**TCDM_08279 (Acid phosphatase) in Trypanosoma cruzi**

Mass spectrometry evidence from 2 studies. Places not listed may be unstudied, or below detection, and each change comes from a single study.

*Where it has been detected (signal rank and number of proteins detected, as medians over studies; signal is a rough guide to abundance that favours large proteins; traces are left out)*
* cultured cells (Trypanosoma cruzi with Rattus norvegicus)	no. 1400 of 3100 (1 study)
* cultured cells	no. 1900 of 3500 (2 studies, 1800 to 2000)

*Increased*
* Trypanosoma cruzi Sylvio X10 metacyclic trypomastigotes purified from culture vs Trypanosoma cruzi Sylvio X10 epimastigotes from axenic culture; metacyclic trypomastigotes vs epimastigotes: 2.6-fold (n=4)
* Trypanosoma cruzi Sylvio X10 amastigotes purified from infected H9-C2 cardiomyocyte cultures vs Trypanosoma cruzi Sylvio X10 epimastigotes from axenic culture; amastigotes vs epimastigotes: 4.5-fold (n=4)
* Trypanosoma cruzi Sylvio X10 cell culture-derived trypomastigotes from infected H9-C2 cardiomyocyte cultures vs Trypanosoma cruzi Sylvio X10 epimastigotes from axenic culture; cell-derived trypomastigotes vs epimastigotes: 2.8-fold (n=4)